**LRRcap domain-containing protein (PPP1R7), Gallus gallus**

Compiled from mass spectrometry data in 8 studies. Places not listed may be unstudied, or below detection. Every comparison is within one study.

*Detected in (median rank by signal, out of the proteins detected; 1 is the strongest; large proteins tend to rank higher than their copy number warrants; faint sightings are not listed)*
- brain	no. 700 of 6300 (1 study)
- DT40 cells	no. 870 of 5100 (2 studies, 680 to 1100)
- midbrain	no. 1100 of 5800 (1 study)
- chondrogenic micromass culture	no. 1300 of 5900 (1 study)
- breast muscle	no. 760 of 1300 (1 study)
- liver	no. 1800 of 5300 (1 study)

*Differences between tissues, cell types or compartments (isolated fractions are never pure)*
- migrasomes (collagen) vs cell body, in Gallus gallus embryo cells: 1.3-fold lower (n=3)
- migrasomes (trypsin) vs cell body, in Gallus gallus embryo cells: 1.4-fold lower (n=2)